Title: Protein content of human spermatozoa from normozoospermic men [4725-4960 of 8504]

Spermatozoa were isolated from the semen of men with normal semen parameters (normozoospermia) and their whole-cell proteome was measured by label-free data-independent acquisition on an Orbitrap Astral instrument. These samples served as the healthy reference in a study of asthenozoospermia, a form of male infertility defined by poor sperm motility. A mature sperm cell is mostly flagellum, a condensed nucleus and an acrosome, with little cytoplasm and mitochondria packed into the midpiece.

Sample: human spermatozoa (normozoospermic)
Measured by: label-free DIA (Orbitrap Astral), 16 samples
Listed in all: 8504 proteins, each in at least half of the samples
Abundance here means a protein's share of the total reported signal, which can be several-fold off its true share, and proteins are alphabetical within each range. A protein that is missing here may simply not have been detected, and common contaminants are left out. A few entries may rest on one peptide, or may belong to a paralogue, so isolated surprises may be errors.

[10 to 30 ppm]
{"gene": "ABI2", "accession": "Q9NYB9", "description": "Abl interactor 2"}
{"gene": "ACAP2", "accession": "Q15057", "description": "Arf-GAP with coiled-coil, ANK repeat and PH domain-containing protein 2"}
{"gene": "ACIN1", "accession": "Q9UKV3", "description": "Apoptotic chromatin condensation inducer in the nucleus"}
{"gene": "ACOX3", "accession": "O15254", "description": "Peroxisomal acyl-coenzyme A oxidase 3"}
{"gene": "ADCY10", "accession": "Q96PN6", "description": "Adenylate cyclase type 10"}
{"gene": "AFTPH", "accession": "Q6ULP2", "description": "Aftiphilin"}
{"gene": "AIM2", "accession": "O14862", "description": "Interferon-inducible protein AIM2"}
{"gene": "AKAP12", "accession": "Q02952", "description": "A-kinase anchor protein 12"}
{"gene": "ALDH3B1", "accession": "P43353", "description": "Aldehyde dehydrogenase family 3 member B1"}
{"gene": "ANGEL1", "accession": "Q9UNK9", "description": "Protein angel homolog 1"}
{"gene": "ANP32A", "accession": "P39687", "description": "Acidic leucine-rich nuclear phosphoprotein 32 family member A"}
{"gene": "APOBEC3F", "accession": "Q8IUX4", "description": "DNA dC->dU-editing enzyme APOBEC-3F"}
{"gene": "ARHGAP27", "accession": "Q6ZUM4", "description": "Rho GTPase-activating protein 27"}
{"gene": "ARHGEF18", "accession": "Q6ZSZ5", "description": "Rho guanine nucleotide exchange factor 18"}
{"gene": "ARL2BP", "accession": "Q9Y2Y0", "description": "ADP-ribosylation factor-like protein 2-binding protein"}
{"gene": "ARL5A", "accession": "Q9Y689", "description": "ADP-ribosylation factor-like protein 5A"}
{"gene": "ARL5B", "accession": "Q96KC2", "description": "ADP-ribosylation factor-like protein 5B"}
{"gene": "ARMC10", "accession": "Q8N2F6", "description": "Armadillo repeat-containing protein 10"}
{"gene": "ATP11C", "accession": "Q8NB49", "description": "Phospholipid-transporting ATPase IG"}
{"gene": "BAG1", "accession": "Q99933", "description": "BAG family molecular chaperone regulator 1"}
{"gene": "BAHCC1", "accession": "Q9P281", "description": "BAH and coiled-coil domain-containing protein 1"}
{"gene": "BCL2L14", "accession": "Q9BZR8", "description": "Apoptosis facilitator Bcl-2-like protein 14"}
{"gene": "BTBD6", "accession": "Q96KE9", "description": "BTB/POZ domain-containing protein 6"}
{"gene": "BTBD9", "accession": "Q96Q07", "description": "BTB/POZ domain-containing protein 9"}
{"gene": "C16orf95", "accession": "Q9H693", "description": "Uncharacterized protein C16orf95"}
{"gene": "C1orf50", "accession": "Q9BV19", "description": "Uncharacterized protein C1orf50"}
{"gene": "C1RL", "accession": "Q9NZP8", "description": "Complement C1r subcomponent-like protein"}
{"gene": "C2CD3", "accession": "Q4AC94", "description": "C2 domain-containing protein 3"}
{"gene": "C2orf69", "accession": "Q8N8R5", "description": "Mitochondrial protein C2orf69"}
{"gene": "C3orf20", "accession": "Q8ND61", "description": "Uncharacterized protein C3orf20"}
{"gene": "C4orf17", "accession": "Q53FE4", "description": "Uncharacterized protein C4orf17"}
{"gene": "CADPS2", "accession": "Q86UW7", "description": "Calcium-dependent secretion activator 2"}
{"gene": "CCDC121", "accession": "Q6ZUS5", "description": "Coiled-coil domain-containing protein 121"}
{"gene": "CCDC175", "accession": "P0C221", "description": "Coiled-coil domain-containing protein 175"}
{"gene": "CCDC61", "accession": "Q9Y6R9", "description": "Centrosomal protein CCDC61"}
{"gene": "CD151", "accession": "P48509", "description": "CD151 antigen"}
{"gene": "CD36", "accession": "P16671", "description": "Platelet glycoprotein 4"}
{"gene": "CD82", "accession": "P27701", "description": "CD82 antigen"}
{"gene": "CDS1", "accession": "Q92903", "description": "Phosphatidate cytidylyltransferase 1"}
{"gene": "CENPE", "accession": "Q02224", "description": "Centromere-associated protein E"}
{"gene": "CHGB", "accession": "P05060", "description": "Secretogranin-1"}
{"gene": "CHIC2", "accession": "Q9UKJ5", "description": "Cysteine-rich hydrophobic domain-containing protein 2"}
{"gene": "CHM", "accession": "P24386", "description": "Rab proteins geranylgeranyltransferase component A 1"}
{"gene": "CHST7", "accession": "Q9NS84", "description": "Carbohydrate sulfotransferase 7"}
{"gene": "CLCA1", "accession": "A8K7I4", "description": "Calcium-activated chloride channel regulator 1"}
{"gene": "CLIC3", "accession": "O95833", "description": "Chloride intracellular channel protein 3"}
{"gene": "CLN8", "accession": "Q9UBY8", "description": "Protein CLN8"}
{"gene": "CLPX", "accession": "O76031", "description": "ATP-dependent clpX-like chaperone, mitochondrial"}
{"gene": "CLUL1", "accession": "Q15846", "description": "Clusterin-like protein 1"}
{"gene": "CNN2", "accession": "Q99439", "description": "Calponin-2"}
{"gene": "CNNM3", "accession": "Q8NE01", "description": "Metal transporter CNNM3"}
{"gene": "CNOT7", "accession": "Q9UIV1", "description": "CCR4-NOT transcription complex subunit 7"}
{"gene": "COMMD5", "accession": "Q9GZQ3", "description": "COMM domain-containing protein 5"}
{"gene": "CRIP2", "accession": "P52943", "description": "Cysteine-rich protein 2"}
{"gene": "CSTF2T", "accession": "Q9H0L4", "description": "Cleavage stimulation factor subunit 2 tau variant"}
{"gene": "CTU2", "accession": "Q2VPK5", "description": "Cytoplasmic tRNA 2-thiolation protein 2"}
{"gene": "CYFIP2", "accession": "Q96F07", "description": "Cytoplasmic FMR1-interacting protein 2"}
{"gene": "DCAF11", "accession": "Q8TEB1", "description": "DDB1- and CUL4-associated factor 11"}
{"gene": "DENND10", "accession": "Q8TCE6", "description": "DENN domain-containing protein 10"}
{"gene": "DGKE", "accession": "P52429", "description": "Diacylglycerol kinase epsilon"}
{"gene": "DIP2C", "accession": "Q9Y2E4", "description": "Disco-interacting protein 2 homolog C"}
{"gene": "DLG5", "accession": "Q8TDM6", "description": "Disks large homolog 5"}
{"gene": "DNAH9", "accession": "Q9NYC9", "description": "Dynein axonemal heavy chain 9"}
{"gene": "DOP1A", "accession": "Q5JWR5", "description": "Protein DOP1A"}
{"gene": "DPYS", "accession": "Q14117", "description": "Dihydropyrimidinase"}
{"gene": "EMC3", "accession": "Q9P0I2", "description": "ER membrane protein complex subunit 3"}
{"gene": "ENTPD5", "accession": "O75356", "description": "Nucleoside diphosphate phosphatase ENTPD5"}
{"gene": "EPHA6", "accession": "Q9UF33", "description": "Ephrin type-A receptor 6"}
{"gene": "EPS8L1", "accession": "Q8TE68", "description": "Epidermal growth factor receptor kinase substrate 8-like protein 1"}
{"gene": "FAM120B", "accession": "Q96EK7", "description": "Constitutive coactivator of peroxisome proliferator-activated receptor gamma"}
{"gene": "FAM135A", "accession": "Q9P2D6", "description": "Protein FAM135A"}
{"gene": "FAM98B", "accession": "Q52LJ0", "description": "Protein FAM98B"}
{"gene": "FBXO22", "accession": "Q8NEZ5", "description": "F-box only protein 22"}
{"gene": "FIG4", "accession": "Q92562", "description": "Polyphosphoinositide phosphatase"}
{"gene": "FN3K", "accession": "Q9H479", "description": "Fructosamine-3-kinase"}
{"gene": "FOLR1", "accession": "P15328", "description": "Folate receptor alpha"}
{"gene": "FTH1P19", "accession": "P0C7X4", "description": "Putative ferritin heavy polypeptide-like 19"}
{"gene": "GCFC2", "accession": "P16383", "description": "Intron Large complex component GCFC2"}
{"gene": "GDF9", "accession": "O60383", "description": "Growth/differentiation factor 9"}
{"gene": "GIMAP1", "accession": "Q8WWP7", "description": "GTPase IMAP family member 1"}
{"gene": "GMFB", "accession": "P60983", "description": "Glia maturation factor beta"}
{"gene": "GNPTG", "accession": "Q9UJJ9", "description": "N-acetylglucosamine-1-phosphotransferase subunit gamma"}
{"gene": "GOLGA6C", "accession": "A6NDK9", "description": "Golgin subfamily A member 6C"}
{"gene": "GOLGA6L26/GOLGA6L1", "accession": "P0DX02", "description": "Golgin subfamily A member 6-like protein 26"}
{"gene": "GOLGA8R", "accession": "I6L899", "description": "Golgin subfamily A member 8R"}
{"gene": "GOLPH3L", "accession": "Q9H4A5", "description": "Golgi phosphoprotein 3-like"}
{"gene": "HDGFL1", "accession": "Q5TGJ6", "description": "Hepatoma-derived growth factor-like protein 1"}
{"gene": "HECTD1", "accession": "Q9ULT8", "description": "E3 ubiquitin-protein ligase HECTD1"}
{"gene": "HNRNPA0", "accession": "Q13151", "description": "Heterogeneous nuclear ribonucleoprotein A0"}
{"gene": "HNRNPR", "accession": "O43390", "description": "Heterogeneous nuclear ribonucleoprotein R"}
{"gene": "HS6ST1", "accession": "O60243", "description": "Heparan-sulfate 6-O-sulfotransferase 1"}
{"gene": "HUS1", "accession": "O60921", "description": "Checkpoint protein HUS1"}
{"gene": "IFT20", "accession": "Q8IY31", "description": "Intraflagellar transport protein 20 homolog"}
{"gene": "INPP5B", "accession": "P32019", "description": "Type II inositol 1,4,5-trisphosphate 5-phosphatase"}
{"gene": "IRF9", "accession": "Q00978", "description": "Interferon regulatory factor 9"}
{"gene": "IRS2", "accession": "Q9Y4H2", "description": "Insulin receptor substrate 2"}
{"gene": "ITGAM", "accession": "P11215", "description": "Integrin alpha-M"}
{"gene": "ITIH5", "accession": "Q86UX2", "description": "Inter-alpha-trypsin inhibitor heavy chain H5"}
{"gene": "ITPR1", "accession": "Q14643", "description": "Inositol 1,4,5-trisphosphate-gated calcium channel ITPR1"}
{"gene": "KCTD21", "accession": "Q4G0X4", "description": "BTB/POZ domain-containing protein KCTD21"}
{"gene": "KCTD3", "accession": "Q9Y597", "description": "BTB/POZ domain-containing protein KCTD3"}
{"gene": "KHDC1", "accession": "Q4VXA5", "description": "KH homology domain-containing protein 1"}
{"gene": "KIF1C", "accession": "O43896", "description": "Kinesin-like protein KIF1C"}
{"gene": "KYAT3", "accession": "Q6YP21", "description": "Kynurenine--oxoglutarate transaminase 3"}
{"gene": "LAMTOR1", "accession": "Q6IAA8", "description": "Ragulator complex protein LAMTOR1"}
{"gene": "LARP4B", "accession": "Q92615", "description": "La-related protein 4B"}
{"gene": "LATS1", "accession": "O95835", "description": "Serine/threonine-protein kinase LATS1"}
{"gene": "LIAT1", "accession": "Q6ZQX7", "description": "Protein LIAT1"}
{"gene": "LIN9", "accession": "Q5TKA1", "description": "Protein lin-9 homolog"}
{"gene": "LMO7", "accession": "Q8WWI1", "description": "LIM domain only protein 7"}
{"gene": "LONP2", "accession": "Q86WA8", "description": "Lon protease homolog 2, peroxisomal"}
{"gene": "LUM", "accession": "P51884", "description": "Lumican"}
{"gene": "MARCHF11", "accession": "A6NNE9", "description": "E3 ubiquitin-protein ligase MARCHF11"}
{"gene": "MAST3", "accession": "O60307", "description": "Microtubule-associated serine/threonine-protein kinase 3"}
{"gene": "MCAT", "accession": "Q8IVS2", "description": "Malonyl-CoA-acyl carrier protein transacylase, mitochondrial"}
{"gene": "MDM1", "accession": "Q8TC05", "description": "Nuclear protein MDM1"}
{"gene": "MGAT1", "accession": "P26572", "description": "Alpha-1,3-mannosyl-glycoprotein 2-beta-N-acetylglucosaminyltransferase"}
{"gene": "MIOS", "accession": "Q9NXC5", "description": "GATOR2 complex protein MIOS"}
{"gene": "MIS18BP1", "accession": "Q6P0N0", "description": "Mis18-binding protein 1"}
{"gene": "MKRN1", "accession": "Q9UHC7", "description": "E3 ubiquitin-protein ligase makorin-1"}
{"gene": "MROH9", "accession": "Q5TGP6", "description": "Maestro heat-like repeat-containing protein family member 9"}
{"gene": "MRRF", "accession": "Q96E11", "description": "Ribosome-recycling factor, mitochondrial"}
{"gene": "MSN", "accession": "P26038", "description": "Moesin"}
{"gene": "MTAP", "accession": "Q13126", "description": "S-methyl-5'-thioadenosine phosphorylase"}
{"gene": "MTARC2", "accession": "Q969Z3", "description": "Mitochondrial amidoxime reducing component 2"}
{"gene": "MTRF1", "accession": "O75570", "description": "Peptide chain release factor 1, mitochondrial"}
{"gene": "MTURN", "accession": "Q8N3F0", "description": "Maturin"}
{"gene": "MYL4", "accession": "P12829", "description": "Myosin light chain 4"}
{"gene": "MYO10", "accession": "Q9HD67", "description": "Unconventional myosin-X"}
{"gene": "NEMP1", "accession": "O14524", "description": "Nuclear envelope integral membrane protein 1"}
{"gene": "NID1", "accession": "P14543", "description": "Nidogen-1"}
{"gene": "NKIRAS1", "accession": "Q9NYS0", "description": "NF-kappa-B inhibitor-interacting Ras-like protein 1"}
{"gene": "NKIRAS2", "accession": "Q9NYR9", "description": "NF-kappa-B inhibitor-interacting Ras-like protein 2"}
{"gene": "NRCAM", "accession": "Q92823", "description": "Neuronal cell adhesion molecule"}
{"gene": "NTN1", "accession": "O95631", "description": "Netrin-1"}
{"gene": "OSBPL1A", "accession": "Q9BXW6", "description": "Oxysterol-binding protein-related protein 1"}
{"gene": "OSBPL8", "accession": "Q9BZF1", "description": "Oxysterol-binding protein-related protein 8"}
{"gene": "OTUD6B", "accession": "Q8N6M0", "description": "Deubiquitinase OTUD6B"}
{"gene": "PAQR9", "accession": "Q6ZVX9", "description": "Membrane progestin receptor epsilon"}
{"gene": "PARP1", "accession": "P09874", "description": "Poly [ADP-ribose] polymerase 1"}
{"gene": "PARVA", "accession": "Q9NVD7", "description": "Alpha-parvin"}
{"gene": "PFDN4", "accession": "Q9NQP4", "description": "Prefoldin subunit 4"}
{"gene": "PFDN6", "accession": "O15212", "description": "Prefoldin subunit 6"}
{"gene": "PHYHD1", "accession": "Q5SRE7", "description": "Phytanoyl-CoA dioxygenase domain-containing protein 1"}
{"gene": "PIAS1", "accession": "O75925", "description": "E3 SUMO-protein ligase PIAS1"}
{"gene": "PIH1D2", "accession": "Q8WWB5", "description": "PIH1 domain-containing protein 2"}
{"gene": "PIN1", "accession": "Q13526", "description": "Peptidyl-prolyl cis-trans isomerase NIMA-interacting 1"}
{"gene": "PKN1", "accession": "Q16512", "description": "Serine/threonine-protein kinase N1"}
{"gene": "PLA2G4B", "accession": "P0C869", "description": "Cytosolic phospholipase A2 beta"}
{"gene": "PLAAT5", "accession": "Q96KN8", "description": "Phospholipase A and acyltransferase 5"}
{"gene": "PLEKHF1", "accession": "Q96S99", "description": "Pleckstrin homology domain-containing family F member 1"}
{"gene": "PLOD2", "accession": "O00469", "description": "Procollagen-lysine,2-oxoglutarate 5-dioxygenase 2"}
{"gene": "PNMA6E", "accession": "A0A0J9YXQ4", "description": "Paraneoplastic antigen Ma6E"}
{"gene": "POGLUT1", "accession": "Q8NBL1", "description": "Protein O-glucosyltransferase 1"}
{"gene": "PON2", "accession": "Q15165", "description": "Serum paraoxonase/arylesterase 2"}
{"gene": "PPP1R12A", "accession": "O14974", "description": "Protein phosphatase 1 regulatory subunit 12A"}
{"gene": "PPP1R1B", "accession": "Q9UD71", "description": "Protein phosphatase 1 regulatory subunit 1B"}
{"gene": "PPP4R4", "accession": "Q6NUP7", "description": "Serine/threonine-protein phosphatase 4 regulatory subunit 4"}
{"gene": "PPT1", "accession": "P50897", "description": "Palmitoyl-protein thioesterase 1"}
{"gene": "PREPL", "accession": "Q4J6C6", "description": "Prolyl endopeptidase-like"}
{"gene": "PRMT3", "accession": "O60678", "description": "Protein arginine N-methyltransferase 3"}
{"gene": "PSMB9", "accession": "P28065", "description": "Proteasome subunit beta type-9"}
{"gene": "PTBP2", "accession": "Q9UKA9", "description": "Polypyrimidine tract-binding protein 2"}
{"gene": "PURB", "accession": "Q96QR8", "description": "Transcriptional regulator protein Pur-beta"}
{"gene": "PXMP2", "accession": "Q9NR77", "description": "Peroxisomal membrane protein 2"}
{"gene": "RACGAP1", "accession": "Q9H0H5", "description": "Rac GTPase-activating protein 1"}
{"gene": "RNASE1", "accession": "P07998", "description": "Ribonuclease pancreatic"}
{"gene": "RNASE3", "accession": "P12724", "description": "Eosinophil cationic protein"}
{"gene": "RPS28", "accession": "P62857", "description": "Small ribosomal subunit protein eS28"}
{"gene": "RTN2", "accession": "O75298", "description": "Reticulon-2"}
{"gene": "SCGB2A1", "accession": "O75556", "description": "Mammaglobin-B"}
{"gene": "SELENOV", "accession": "P59797", "description": "Selenoprotein V"}
{"gene": "SIM2", "accession": "Q14190", "description": "Single-minded homolog 2"}
{"gene": "SLC1A4", "accession": "P43007", "description": "Neutral amino acid transporter A"}
{"gene": "SLC25A26", "accession": "Q70HW3", "description": "Mitochondrial S-adenosylmethionine carrier protein"}
{"gene": "SLC35F6", "accession": "Q8N357", "description": "Solute carrier family 35 member F6"}
{"gene": "SLC4A4", "accession": "Q9Y6R1", "description": "Electrogenic sodium bicarbonate cotransporter 1"}
{"gene": "SLC5A4", "accession": "Q9NY91", "description": "Probable glucose sensor protein SLC5A4"}
{"gene": "SLC7A6", "accession": "Q92536", "description": "Y+L amino acid transporter 2"}
{"gene": "SMARCA5", "accession": "O60264", "description": "SWI/SNF-related matrix-associated actin-dependent regulator of chromatin subfamily A member 5"}
{"gene": "SMC4", "accession": "Q9NTJ3", "description": "Structural maintenance of chromosomes protein 4"}
{"gene": "SMIM14", "accession": "Q96QK8", "description": "Small integral membrane protein 14"}
{"gene": "SNRPE", "accession": "P62304", "description": "Small nuclear ribonucleoprotein E"}
{"gene": "SNX17", "accession": "Q15036", "description": "Sorting nexin-17"}
{"gene": "SORBS3", "accession": "O60504", "description": "Vinexin"}
{"gene": "SPATA9", "accession": "Q9BWV2", "description": "Spermatogenesis-associated protein 9"}
{"gene": "SPTLC1", "accession": "O15269", "description": "Serine palmitoyltransferase 1"}
{"gene": "ST6GALNAC1", "accession": "Q9NSC7", "description": "Alpha-N-acetylgalactosaminide alpha-2,6-sialyltransferase 1"}
{"gene": "STAC2", "accession": "Q6ZMT1", "description": "SH3 and cysteine-rich domain-containing protein 2"}
{"gene": "STARD3NL", "accession": "O95772", "description": "STARD3 N-terminal-like protein"}
{"gene": "STPG2", "accession": "Q8N412", "description": "Sperm-tail PG-rich repeat-containing protein 2"}
{"gene": "STX18", "accession": "Q9P2W9", "description": "Syntaxin-18"}
{"gene": "STX19", "accession": "Q8N4C7", "description": "Syntaxin-19"}
{"gene": "STX3", "accession": "Q13277", "description": "Syntaxin-3"}
{"gene": "STX4", "accession": "Q12846", "description": "Syntaxin-4"}
{"gene": "STXBP3", "accession": "O00186", "description": "Syntaxin-binding protein 3"}
{"gene": "SULT2A1", "accession": "Q06520", "description": "Sulfotransferase 2A1"}
{"gene": "SUPT16H", "accession": "Q9Y5B9", "description": "FACT complex subunit SPT16"}
{"gene": "SYK", "accession": "P43405", "description": "Tyrosine-protein kinase SYK"}
{"gene": "SYNRG", "accession": "Q9UMZ2", "description": "Synergin gamma"}
{"gene": "TAB1", "accession": "Q15750", "description": "TGF-beta-activated kinase 1 and MAP3K7-binding protein 1"}
{"gene": "TAP2", "accession": "Q03519", "description": "Antigen peptide transporter 2"}
{"gene": "TBC1D1", "accession": "Q86TI0", "description": "TBC1 domain family member 1"}
{"gene": "TDRD7", "accession": "Q8NHU6", "description": "Tudor domain-containing protein 7"}
{"gene": "THADA", "accession": "Q6YHU6", "description": "tRNA (32-2'-O)-methyltransferase regulator THADA"}
{"gene": "TIMD4", "accession": "Q96H15", "description": "T-cell immunoglobulin and mucin domain-containing protein 4"}
{"gene": "TIMM29", "accession": "Q9BSF4", "description": "Mitochondrial import inner membrane translocase subunit Tim29"}
{"gene": "TMCO4", "accession": "Q5TGY1", "description": "Transmembrane and coiled-coil domain-containing protein 4"}
{"gene": "TMEM102", "accession": "Q8N9M5", "description": "Transmembrane protein 102"}
{"gene": "TMEM14C", "accession": "Q9P0S9", "description": "Transmembrane protein 14C"}
{"gene": "TMEM181", "accession": "Q9P2C4", "description": "Transmembrane protein 181"}
{"gene": "TMEM208", "accession": "Q9BTX3", "description": "Transmembrane protein 208"}
{"gene": "TMEM223", "accession": "A0PJW6", "description": "Transmembrane protein 223"}
{"gene": "TMEM230", "accession": "Q96A57", "description": "Transmembrane protein 230"}
{"gene": "TMEM254", "accession": "Q8TBM7", "description": "Transmembrane protein 254"}
{"gene": "TRA2B", "accession": "P62995", "description": "Transformer-2 protein homolog beta"}
{"gene": "TRAF3IP1", "accession": "Q8TDR0", "description": "TRAF3-interacting protein 1"}
{"gene": "TRAPPC10", "accession": "P48553", "description": "Trafficking protein particle complex subunit 10"}
{"gene": "TRMT112", "accession": "Q9UI30", "description": "Multifunctional methyltransferase subunit TRM112-like protein"}
{"gene": "TRPM4", "accession": "Q8TD43", "description": "Transient receptor potential cation channel subfamily M member 4"}
{"gene": "TUBB4A", "accession": "P04350", "description": "Tubulin beta-4A chain"}
{"gene": "TWSG1", "accession": "Q9GZX9", "description": "Twisted gastrulation protein homolog 1"}
{"gene": "TXNDC8", "accession": "Q6A555", "description": "Thioredoxin domain-containing protein 8"}
{"gene": "UBAP1", "accession": "Q9NZ09", "description": "Ubiquitin-associated protein 1"}
{"gene": "UBLCP1", "accession": "Q8WVY7", "description": "Ubiquitin-like domain-containing CTD phosphatase 1"}
{"gene": "UBQLN3", "accession": "Q9H347", "description": "Ubiquilin-3"}
{"gene": "USP19", "accession": "O94966", "description": "Ubiquitin carboxyl-terminal hydrolase 19"}
{"gene": "UXS1", "accession": "Q8NBZ7", "description": "UDP-glucuronic acid decarboxylase 1"}
{"gene": "VCX/VCX3B/VCX2/…", "accession": "Q9H320", "description": "Variable charge X-linked protein 1"}
{"gene": "WDR87", "accession": "Q6ZQQ6", "description": "WD repeat-containing protein 87"}
{"gene": "XIRP2", "accession": "A4UGR9", "description": "Xin actin-binding repeat-containing protein 2"}
{"gene": "YBX1", "accession": "P67809", "description": "Y-box-binding protein 1"}
{"gene": "YIF1B", "accession": "Q5BJH7", "description": "Protein YIF1B"}
{"gene": "ZC3H12A", "accession": "Q5D1E8", "description": "Endoribonuclease ZC3H12A"}
{"gene": "ZNF185", "accession": "O15231", "description": "Zinc finger protein 185"}
{"gene": "ZNF536", "accession": "O15090", "description": "Zinc finger protein 536"}